Title: PROS1 – Vitamin K-dependent protein S, Bos taurus [P07224]

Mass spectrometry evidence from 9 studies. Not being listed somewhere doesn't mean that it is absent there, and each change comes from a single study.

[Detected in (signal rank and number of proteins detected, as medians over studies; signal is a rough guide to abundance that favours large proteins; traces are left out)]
- blood serum [rank 62 of 400 (1 study)]
- vitreous humor [rank 160 of 1200 (1 study)]
- blood plasma [rank 150 of 220 (2 studies, 130 to 180)]
- testis [rank 2600 of 4400 (1 study)]

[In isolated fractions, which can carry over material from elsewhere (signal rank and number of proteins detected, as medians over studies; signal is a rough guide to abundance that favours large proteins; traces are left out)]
- bone, hydroxylamine extract of residue [rank 33 of 290 (1 study)]
- fetal bovine serum, small extracellular vesicles [rank 56 of 800 (1 study)]
- bone, guanidine HCl extract [rank 58 of 620 (1 study)]
- vitreous humor, extracellular vesicles [rank 89 of 970 (1 study)]
- bone, hydroxylamine extract [rank 75 of 410 (1 study)]
- blood serum, filter-retained particles [rank 140 of 1100 (1 study)]
- articular cartilage, culture medium [rank 98 of 470 (1 study)]

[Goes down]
- TNFα/IL-6/sIL-6R cytokines vs untreated [culture medium of knee articular cartilage explants from 1-2-week-old calves]: 5.8-fold (n=3)
- injury plus cytokines vs untreated [culture medium of knee articular cartilage explants from 1-2-week-old calves]: 4.9-fold (n=3)
- dexamethasone vs untreated [culture medium of knee articular cartilage explants from 1-2-week-old calves]: 2.6-fold (n=3)
- dexamethasone vs none, both after mechanical injury [culture medium of knee articular cartilage explants from 1-2-week-old calves]: 1.7-fold (n=3)